Title: Macaca fascicularis OLA1 – Obg-like ATPase 1 [A0A2K5VKF3]

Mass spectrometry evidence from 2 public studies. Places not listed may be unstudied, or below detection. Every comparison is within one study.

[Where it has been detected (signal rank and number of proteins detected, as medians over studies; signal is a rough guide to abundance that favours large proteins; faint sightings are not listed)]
• spinal cord — rank 530 of 5200 (1 study)
• cerebral cortex — rank 610 of 5300 (1 study)

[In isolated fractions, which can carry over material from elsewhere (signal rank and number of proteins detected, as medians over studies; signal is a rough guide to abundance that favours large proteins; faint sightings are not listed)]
• cerebral cortex, synaptosomes — rank 530 of 7900 (1 study)